**Homo sapiens C9orf19, Chromosome 9 open reading frame 19, isoform CRA_a [D3DRP5]**

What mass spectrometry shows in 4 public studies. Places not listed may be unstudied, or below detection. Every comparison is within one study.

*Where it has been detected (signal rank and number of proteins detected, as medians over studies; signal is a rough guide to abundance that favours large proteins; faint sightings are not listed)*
craniopharyngioma | #1300 of 5300 (1 study)
coronary artery smooth muscle cells | #1400 of 3600 (2 studies, 1300 to 1600)
HEK293T cells | #5400 of 8100 (1 study)